== Fructose-bisphosphate aldolase (5567031) in Aedes aegypti ==

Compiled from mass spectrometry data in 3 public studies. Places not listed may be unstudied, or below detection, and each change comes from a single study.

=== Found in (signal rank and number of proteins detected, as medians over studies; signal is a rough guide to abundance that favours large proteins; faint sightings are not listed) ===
  Aag-2 cells  #18 of 1400 (1 study)
  Aag-2 cells (Aedes aegypti with Chikungunya virus)  #19 of 1300 (1 study)
  testis (Aedes aegypti with Wolbachia pipientis)  #39 of 2400 (1 study)
  embryo (Aedes aegypti with Wolbachia pipientis)  #31 of 1000 (1 study)
  larva  #250 of 860 (1 study)